== Proteome of mouse metaphase II oocytes (1 to 346 of 5193) ==

Mature metaphase II oocytes were taken from the oviducts of superovulated B6D2F1 mice, freed of cumulus cells and analysed whole with a low-input proteomic method. At this stage the egg is transcriptionally silent and relies on a stockpile of maternal proteins and mRNAs that will carry the embryo through its first divisions.

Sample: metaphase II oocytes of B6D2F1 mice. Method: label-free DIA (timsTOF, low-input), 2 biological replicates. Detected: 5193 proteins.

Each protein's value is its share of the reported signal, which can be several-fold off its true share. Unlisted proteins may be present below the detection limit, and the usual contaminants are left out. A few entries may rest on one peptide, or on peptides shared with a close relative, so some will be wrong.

gene,accession,amount (ppm)
Ldhb,P16125,26000
Padi6,Q8K3V4,15000
Tle6,Q9WVB3,12000
Nlrp14,Q6B966,12000
Zp2,P20239,12000
Khdc3,Q9CWU5,11000
Hsp90ab1,P11499,10000
Ooep,Q9CWE6,10000
Zp3,P10761,10000
Dnmt1,P13864,9700
Bpgm,P15327,8500
Pla2g4c,Q64GA5,8400
Hsp90b1,P08113,8300
Hspa8,P63017,8100
Prdx1,P35700,6600
Pdia3,P27773,6300
Tubb4b,P68372,6200
Actc1,P68033,6100
Rdx,P26043,6100
G6pdx,Q00612,6100
Tuba1a,P68369,6100
Aldh2,P47738,6000
Pecr,Q99MZ7,5900
Sugt1,Q9CX34,5900
Uhrf1,Q8VDF2,5800
Zp1,Q62005,5800
Akr1e2,Q9DCT1,5700
Akr1b1,P45376,5500
Npm2,Q80W85,4700
Gyg1,Q9R062,4600
Nlrp4f,Q66X05,4500
Prdx2,Q61171,4300
Hsp90aa1,P07901,4200
Nlrp5,Q9R1M5,4200
Ubb/Ubc,P0CG49,4200
Ezhip,B1B0V2,4100
Nlrp4a,Q8BU40,4100
Ckb,Q04447,4000
Uchl1,Q9R0P9,4000
Prdx4,O08807,3700
Hspa5,P20029,3600
Aldh9a1,Q9JLJ2,3600
Nudt5,Q9JKX6,3500
Cfl1,P18760,3500
Hspe1,Q64433,3400
Ywhag,P61982,3300
Actg1,P63260,3200
Cs,Q9CZU6,3200
Paox,Q8C0L6,3200
Mdh2,P08249,3200
Pebp1,P70296,3100
Eef1a1,P10126,3000
Anxa7,Q07076,3000
Gdpd1,Q9CRY7,3000
Gdi2,Q61598,3000
Nlrp9b,Q66X22,2900
Eif4a1,P60843,2900
Npepps,Q11011,2700
Cryl1,Q99KP3,2700
Acat1,Q8QZT1,2700
Spen,Q62504,2600
Lcp1,Q61233,2600
Ube2d3,P61079,2600
Sod1,P08228,2600
Spin1,Q61142,2600
Mtmr14,Q8VEL2,2500
Aass,Q99K67,2500
Cltc,Q68FD5,2500
Adss2,P46664,2500
Hspd1,P63038,2500
Ldha,P06151,2400
Oas1d,Q8VI95,2400
Ran,P62827,2400
Actbl2,Q8BFZ3,2200
Ddb1,Q3U1J4,2200
Akr1a1,Q9JII6,2100
Nudc,O35685,2100
Zbed3,Q9D0L1,2100
Prdx5,P99029,2100
Gda,Q9R111,2100
Pcbp1,P60335,2000
Pkm,P52480,2000
Hsph1,Q61699,2000
Plaa,P27612,2000
Tubb2a,Q7TMM9,2000
Ywhaz,P63101,2000
Idh3a,Q9D6R2,1800
Tubb6,Q922F4,1800
Oas1c,Q924S2,1800
Pctp,P53808,1800
Bcl2l10,Q9Z0F3,1800
Slc25a31,Q3V132,1800
Supt6h,Q62383,1700
Slc25a5,P51881,1700
Ddx6,P54823,1700
Mvp,Q9EQK5,1700
Calr,P14211,1700
Eef1g,Q9D8N0,1700
Kbtbd8,Q3UQV5,1600
Igf2bp2,Q5SF07,1600
Ppia,P17742,1600
Plac8,Q9JI48,1600
Slc25a3,Q8VEM8,1600
Ggct,Q9D7X8,1600
Arhgdia,Q99PT1,1600
Vcp,Q01853,1500
Rab11b,P46638,1500
Hspa9,P38647,1500
Fam151a,Q8QZW3,1500
Cct8,P42932,1500
Wdr1,O88342,1500
Aldh7a1,Q9DBF1,1500
Pdia6,Q922R8,1400
Arg2,O08691,1400
Eno1,P17182,1400
Ybx2,Q9Z2C8,1400
Atp5f1a,Q03265,1400
Galm,Q8K157,1400
Pgs1,Q8BHF7,1400
Nap1l4,Q78ZA7,1400
Guf1,Q8C3X4,1400
Eloc,P83940,1400
Cand1,Q6ZQ38,1400
Tmem14c,Q9CQN6,1300
Sec61b,Q9CQS8,1300
Tubb5,P99024,1300
Uba1,Q02053,1300
Vapa,Q9WV55,1300
Gsta4,P24472,1300
Cul1,Q9WTX6,1300
Pdia4,P08003,1300
Gapdh,P16858,1300
Ak4,Q9WUR9,1300
Rab7a,P51150,1300
Pdcd5,P56812,1200
Tcp1,P11983,1200
Rgn,Q64374,1200
Hspa4,Q61316,1200
Nlrp4e,Q66X19,1200
D7Ertd443e,D2J0Y4,1200
P4hb,P09103,1200
Eef2,P58252,1200
Ak2,Q9WTP6,1200
Phb1,P67778,1200
Ube2g1,P62254,1100
Gmds,Q8K0C9,1100
Phb2,O35129,1100
Gsta1,P13745,1100
Ywhae,P62259,1100
Fbxw15,L7N1X6,1100
Kpna2,P52293,1100
Ogdh,Q60597,1100
Mdh1,P14152,1100
Rbbp4,Q60972,1100
Ppp3cb,P48453,1100
Atp5if1,O35143,1100
Fkbp2,P45878,1100
Tomm34,Q9CYG7,1100
Lsm6,P62313,1100
Rufy1,Q8BIJ7,1100
Txndc5,Q91W90,1000
Marchf5,Q3KNM2,1000
Atp5f1b,P56480,1000
Aldoa,P05064,1000
Ovgp1,Q62010,1000
Zfp57,Q8C6P8,1000
Akr7a2,Q8CG76,1000
Psmd5,Q8BJY1,1000
Gstm5,P48774,1000
Vat1,Q62465,990
Ndufa4,Q62425,990
Gpi,P06745,990
Kpnb1,P70168,980
Afg3l2,Q8JZQ2,980
Map3k19,E9Q3S4,960
Ddx3x,Q62167,960
Dcakd,Q8BHC4,950
Cct6a,P80317,940
Prdx3,P20108,930
Nsf,P46460,930
Pls1,Q3V0K9,930
Get3,O54984,930
Eif4e3,Q9DBB5,920
Fahd2a,Q3TC72,920
Oog1,E9Q5G7,920
Rhot1,Q8BG51,910
Acox3,Q9EPL9,910
Ranbp1,P34022,910
Ino80c,Q8BHA0,900
Hsd17b4,P51660,900
Stip1,Q60864,900
Nipsnap2,O55126,890
Arpc4,P59999,880
Eef1d,P57776,880
Erp29,P57759,870
Ahcy,P50247,870
St13,Q99L47,870
Ddx3y,Q62095,870
Psmb6,Q60692,850
Adk,P55264,850
Anxa6,P14824,850
Ube2m,P61082,840
Tbca,P48428,840
Oosp1,Q925U0,840
Pfn1,P62962,830
Pafah1b1,P63005,830
Copa,Q8CIE6,830
Arf3/Arf1,P61205,830
Ldhc,P00342,830
Pafah1b3,Q61205,830
Rnf114,Q9ET26,820
Rab14,Q91V41,820
Prkcsh,O08795,820
Gbe1,Q9D6Y9,820
Lancl1,O89112,800
Mat2b,Q99LB6,800
Dynll2,Q9D0M5,790
Tacc3,Q9JJ11,790
Rhpn2,Q8BWR8,790
Cops3,O88543,790
Rab2a,P53994,780
Ppib,P24369,780
Thop1,Q8C1A5,770
Ddx19a,Q61655,770
Ywhaq,P68254,760
Cct2,P80314,760
Rack1,P68040,750
Srm,Q64674,750
Cycs,P62897,750
Oosp3,G5E8D7,740
Otub1,Q7TQI3,740
Jpt2,Q6PGH2,740
Rab21,P35282,740
Atp5me,Q06185,740
Slbp,P97440,740
Actn1,Q7TPR4,740
Vdac3,Q60931,740
Rfpl4a,Q8VH31,740
Prrc2c,Q3TLH4,730
Park7,Q99LX0,720
Ube2s,Q921J4,720
Atp5mf,P56135,720
Tubb4a,Q9D6F9,720
Bub1b,Q9Z1S0,710
Canx,P35564,710
Tubb2b,Q9CWF2,710
H3-5/H3c1/H3c2/…,P02301,710
Dstn,Q9R0P5,700
Mthfd1,Q922D8,700
Acp1,Q9D358,700
Tkt,P40142,690
Gdf9,Q07105,690
Cpa1,Q7TPZ8,690
Usp9x,P70398,690
Tuba8,Q9JJZ2,690
Upf1,Q9EPU0,680
Mif,P34884,680
Scp2,P32020,680
Cct7,P80313,680
Apeh,Q8R146,670
Myh9,Q8VDD5,670
Glmn,Q8BZM1,670
Crym,O54983,660
Pacsin2,Q9WVE8,660
Tmed10,Q9D1D4,660
Rps18,P62270,660
Ppp2r1a,Q76MZ3,650
H4c1,P62806,650
Cct3,P80318,650
Cops7a,Q9CZ04,650
Fh,P97807,640
Cox6b1,P56391,640
Miox,Q9QXN5,640
Tbc1d15,Q9CXF4,630
Atp6v1b2,P62814,630
Nasp,Q99MD9,630
Ywhab,Q9CQV8,630
Hspa2,P17156,630
Mgst3,Q9CPU4,630
Orc4,O88708,630
Fabp5,Q05816,630
Pdcd6ip,Q9WU78,620
Nlrp4b,Q8C6J9,620
Nexn,Q7TPW1,620
Daglb,Q91WC9,620
Rps25,P62852,620
Rps9,Q6ZWN5,610
Parl,Q5XJY4,610
Ddost,O54734,610
Cox6c,Q9CPQ1,610
Khdc1b,P0C7A0,610
Pycr3,Q9DCC4,600
Copb2,O55029,600
Myl12b,Q3THE2,600
Ahsa1,Q8BK64,600
Lonp1,Q8CGK3,600
Atg16l1,Q8C0J2,600
Lamb1,P02469,600
Glrx,Q9QUH0,590
Rraga,Q80X95,590
Hyou1,Q9JKR6,590
Dld,O08749,590
Kif21a,Q9QXL2,580
Capza1,P47753,580
Vps4a,Q8VEJ9,580
Gps1,Q99LD4,570
Pabpc1,P29341,560
Mecr,Q9DCS3,560
Rpl27a,P14115,560
Txnrd1,Q9JMH6,550
Dppa3,Q8QZY3,550
Aldh4a1,Q8CHT0,550
Rpl12,P35979,550
Cfl2,P45591,550
Capzb,P47757,540
Rps14,P62264,540
Sod2,P09671,540
Vma22,Q8VE99,540
Rpl13,P47963,530
Arpc5l,Q9D898,530
Atp5po,Q9DB20,530
Uqcrc2,Q9DB77,530
Mocs3,A2BDX3,530
Tpd52,Q62393,530
Rpl23a,P62751,530
Tmed9,Q99KF1,520
Rpl7,P14148,520
Ktn1,Q61595,520
Lsm14b,Q8CGC4,520
Hsd17b10,O08756,520
Sypl1,O09117,510
Arih1,Q9Z1K5,510
Cops2,P61202,510
Ecpas,Q6PDI5,510
Btf3l4,Q9CQH7,500
Astl,Q6HA09,500
Ube2i,P63280,500
H2bc12,Q8CGP1,500
Rpsa,P14206,500
Slc25a4,P48962,490
Ube2v1,Q9CZY3,490
Snx12,O70493,490
Cdk1,P11440,490
Atp6v1a,P50516,490
Igbp1,Q61249,490
Psma7,Q9Z2U0,490

The most abundant proteins include the subcortical maternal complex (Padi6, Tle6, Ooep, Khdc3, Nlrp5) and other oocyte-expressed NLRP proteins, all characteristic of the mammalian egg. The zona pellucida glycoproteins Zp1, Zp2 and Zp3 also rank high, as expected for abundant oocyte-made proteins of the egg coat.